Brefeldin A-inhibited guanine nucleotide-exchange protein 2 (Arfgef2), Mus musculus (entries 1 to 163 of 327)

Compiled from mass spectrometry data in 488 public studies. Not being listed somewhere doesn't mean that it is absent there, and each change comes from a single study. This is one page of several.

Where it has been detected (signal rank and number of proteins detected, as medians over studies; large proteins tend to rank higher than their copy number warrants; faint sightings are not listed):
- primary neurons; #500 of 9200 (1 study)
- thalamus; #580 of 8800 (1 study)
- ML-1 cells; #550 of 7000 (1 study)
- alveolar type 2 cells; #520 of 3700 (1 study)
- blood myeloid cells; #830 of 6000 (1 study)
- submandibular gland; #680 of 3900 (1 study)
- MH22a cells; #900 of 6300 (1 study)
- corpus callosum; #820 of 5100 (2 studies, 620 to 1000)
- MIN6 cells; #890 of 5600 (2 studies, 620 to 1200)
- immortalized macrophages; #860 of 4900 (1 study)
- spinal cord macrophages; #1100 of 8400 (1 study)
- B16-F10 cells; #1200 of 7400 (1 study)
- lung fibroblasts; #1200 of 7100 (1 study)
- sublingual gland; #880 of 3900 (1 study)
- naive CD4+ T cells; #920 of 4200 (2 studies, 840 to 1000)
- cortex; #1100 of 5400 (2 studies, 490 to 1800)
- Hepa 1-6 cells; #1400 of 7800 (1 study)
- hippocampal CA pyramidal cell layer; #960 of 3800 (1 study)
- pericytes; #1100 of 5000 (1 study)
- prefrontal cortex; #1300 of 5600 (4 studies, 1100 to 1700)
- forebrain; #1500 of 7600 (1 study)
- medial prefrontal cortex; #850 of 2400 (1 study)
- spermatocytes; #1500 of 7000 (1 study)
- B16 cells; #1300 of 5600 (1 study)
- 2-cell embryo; #690 of 1500 (1 study)
- N9 microglia; #1500 of 6300 (1 study)
- nucleus accumbens; #1300 of 5400 (1 study)
- colon epithelial cells; #1400 of 5800 (4 studies, 580 to 2100)
- E0771 cells; #1500 of 6000 (1 study)
- heart left ventricle; #1300 of 5000 (3 studies, 1300 to 2600)
- Th2 cells; #1600 of 7200 (2 studies, 1500 to 1700)
- activated CD4+ T cells; #1300 of 4600 (2 studies, 980 to 1600)
- gastric epithelial cells; #1300 of 4400 (1 study)
- diaphragm; #1500 of 6100 (1 study)
- muscle; #1200 of 3500 (1 study)
- metaphase II oocytes; #820 of 1600 (1 study)
- spleen B cells; #1600 of 5900 (2 studies, 1300 to 1800)
- activated B cells; #1800 of 7800 (2 studies, 1700 to 1900)
- dentate gyrus granule cell layer; #1300 of 3700 (1 study)
- intestinal epithelial cells; #1800 of 7300 (1 study)
- cortical astrocytes; #1700 of 6500 (1 study)
- bone marrow pro/pre-B cells; #1400 of 4200 (1 study)
- lung adenocarcinoma cells; #1600 of 5500 (1 study)
- lacrimal gland; #820 of 1500 (1 study)
- liver sinusoidal endothelial cells; #1700 of 6500 (1 study)
- fibroblasts; #1900 of 7900 (1 study)
- reticulocytes; #1100 of 2500 (1 study)
- dorsal root ganglion; #1900 of 7900 (3 studies, 410 to 2000)
- glomeruli; #2200 of 9700 (1 study)
- synovial fluid cells; #1200 of 3100 (1 study)
- liver endothelial cells; #1400 of 4100 (1 study)
- preosteoclasts; #1700 of 5600 (1 study)
- bone marrow neutrophils; #1400 of 3800 (2 studies, 1200 to 1600)
- round spermatids; #1800 of 6100 (2 studies, 1700 to 1900)
- pancreas; #1900 of 7000 (3 studies, 280 to 2600)
- NSC-34 cells; #1900 of 6300 (1 study)
- stomach; #2100 of 7700 (3 studies, 1700 to 4400)
- subcutaneous adipose tissue; #2200 of 8700 (1 study)
- alveolar macrophages; #1500 of 4000 (1 study)
- hippocampus; #1600 of 4700 (34 studies, middle half 1300 to 2100)
- visceral adipose tissue; #2300 of 8700 (1 study)
- morula; #990 of 1600 (1 study)
- pancreatic islets; #2100 of 7200 (4 studies, 1700 to 2400)
- B cells; #1900 of 6000 (3 studies, 1000 to 2100)
- Hoxb8-derived neutrophils; #1600 of 3900 (1 study)
- lung; #2000 of 6300 (14 studies, middle half 1400 to 2600)
- mini-oocytes; #2000 of 6000 (1 study)
- fetal liver HSPCs; #1600 of 3800 (1 study)
- brain; #1900 of 5400 (35 studies, middle half 1100 to 2300)
- testis; #2100 of 6600 (6 studies, 260 to 3500)
- bone marrow inflammatory monocytes; #2100 of 6700 (1 study)
- colon epithelium (Mus musculus with Citrobacter rodentium); #2100 of 6300 (1 study)
- bone marrow-derived macrophages; #2100 of 6200 (8 studies, middle half 1700 to 2800)
- bone marrow-derived dendritic cells; #1300 of 2600 (1 study)
- cerebral cortex; #2100 of 6300 (11 studies, middle half 1200 to 2200)
- skeletal muscle; #1600 of 3800 (3 studies, 1600 to 4800)
- IMG microglial cells; #2400 of 7700 (2 studies, 2300 to 2400)
- brown adipose tissue; #2000 of 5300 (6 studies, 560 to 3500)
- germinal vesicle oocytes; #1100 of 1600 (1 study)
- bone marrow-derived dendritic cells (Mus musculus with Murine coronavirus); #1400 of 2600 (1 study)
- bone marrow-derived macrophages (Mus musculus with Mycobacterium avium); #1300 of 2100 (1 study)
- spermatogonia; #2300 of 7300 (1 study)
- embryo head; #2400 of 7400 (1 study)
- striatum; #2100 of 5700 (7 studies, 560 to 2500)
- lung neutrophils; #1800 of 4000 (2 studies, 1000 to 2500)
- microglia; #2200 of 6100 (6 studies, 1400 to 3600)
- lung tumor; #2000 of 5000 (2 studies, 1600 to 2300)
- bone marrow; #2500 of 7600 (2 studies, 1900 to 3000)
- calvarial osteoblasts; #2000 of 4800 (1 study)
- circle of Willis; #1800 of 4000 (1 study)
- pancreatic cancer cells; #2400 of 7100 (1 study)
- embryonic fibroblasts; #2300 of 6500 (17 studies, middle half 1800 to 3100)
- cortical neurons; #2200 of 5900 (4 studies, 560 to 3300)
- immortalized bone marrow-derived macrophages; #2200 of 5400 (2 studies, 1700 to 2600)
- midbrain; #2100 of 5100 (1 study)
- BV-2 cells; #2300 of 6100 (4 studies, 760 to 3100)
- osteoclasts; #1800 of 3400 (1 study)
- GT1-7 cells; #1800 of 3700 (1 study)
- kidney glomerulus; #2800 of 8800 (1 study)
- MutuDC cells; #2400 of 6400 (1 study)
- macrophages; #2200 of 5500 (2 studies, 1900 to 2600)
- hepatocytes; #2500 of 7100 (2 studies, 2000 to 3100)
- liver; #2200 of 5300 (61 studies, middle half 1600 to 2800)
- large intestine; #2600 of 7300 (1 study)
- frontal cortex; #2300 of 5400 (2 studies, 2000 to 2500)
- mixed forebrain culture; #1800 of 3300 (1 study)
- colon (Mus musculus with Citrobacter rodentium); #2100 of 4700 (1 study)
- kidney medullary cells; #2000 of 4200 (1 study)
- cortical neurons (Mus musculus with West Nile virus); #2200 of 4800 (1 study)
- saliva; #1500 of 2200 (1 study)
- gastruloids; #2200 of 5000 (1 study)
- muscle stem cells; #2600 of 6900 (1 study)
- kidney; #2400 of 5800 (20 studies, middle half 1400 to 2800)
- blood progenitor cells; #2900 of 8300 (1 study)
- podocytes; #2400 of 5500 (2 studies, 2300 to 2400)
- cerebellum; #2600 of 6600 (5 studies, 1600 to 3600)
- cortical GFP-negative cells; #2200 of 4700 (1 study)
- cultured microglia; #2700 of 7000 (1 study)
- tenocytes; #2600 of 6200 (1 study)
- pluripotent stem cells; #2700 of 7000 (1 study)
- femur; #2600 of 6200 (1 study)
- neural retina; #2600 of 6200 (2 studies, 1700 to 3500)
- activated splenocytes; #2400 of 5000 (1 study)
- soleus muscle; #2400 of 5000 (3 studies, 2100 to 3200)
- embryonic stem cells; #2400 of 5100 (18 studies, middle half 1800 to 3000)
- Hoxb8-derived macrophages; #2400 of 5100 (2 studies, 1600 to 3200)
- cultured hippocampal neurons; #2200 of 4400 (1 study)
- 4-cell embryo; #1900 of 3300 (2 studies, 680 to 3200)
- full-grown oocytes; #2200 of 4200 (1 study)
- anterior presomitic mesoderm; #3000 of 7500 (1 study)
- bEnd.3 cells; #2500 of 5300 (2 studies, 2200 to 2800)
- Paneth cells; #2300 of 4600 (1 study)
- posterior presomitic mesoderm; #2900 of 7400 (1 study)
- calvaria; #2300 of 4600 (1 study)
- forearm bone; #2800 of 6400 (1 study)
- heart; #2400 of 4700 (16 studies, middle half 1300 to 3100)
- cardiomyocytes; #2600 of 5800 (2 studies, 1900 to 3400)
- Paneth cells (Mus musculus with Salmonella enterica); #2300 of 4600 (1 study)
- cancer-associated fibroblasts; #2600 of 5500 (1 study)
- somites; #3000 of 7500 (1 study)
- gonadal white adipocytes; #3000 of 7600 (1 study)
- intestine; #3000 of 7600 (3 studies, 2000 to 3200)
- proximal colon; #2700 of 5900 (1 study)
- skin fibroblasts; #2600 of 5400 (1 study)
- iKras PDAC cells; #2500 of 5100 (1 study)
- peritoneal exudate cells; #2400 of 4700 (1 study)
- adipose tissue; #2800 of 6500 (1 study)
- cytotoxic T cells; #2900 of 6600 (5 studies, 2400 to 3500)
- spleen; #2900 of 6600 (11 studies, middle half 1800 to 3400)
- peritoneal mast cells; #2400 of 4700 (1 study)
- blastocyst; #2300 of 4200 (3 studies, 870 to 3100)
- kidney tubules; #2800 of 6100 (2 studies)
- retina; #2400 of 4600 (8 studies, middle half 2000 to 2700)
- distal colon; #2800 of 6000 (1 study)
- paw skin; #3000 of 6900 (2 studies, 1800 to 4200)
- RAW264.7 cells; #2600 of 5300 (3 studies, 990 to 3400)
- spinal cord; #2100 of 3500 (3 studies, 1100 to 2300)
- glomerular endothelial cells; #2300 of 4000 (1 study)
- hypothalamus; #2900 of 6300 (5 studies, 2400 to 3800)
- lymph node T cells; #3000 of 7000 (1 study)
- lymph node fibroblastic reticular cells; #1900 of 2800 (1 study)
- small intestine; #2800 of 6000 (2 studies, 2600 to 3000)
- Ba/F3 cells; #2700 of 5300 (2 studies, 2500 to 2800)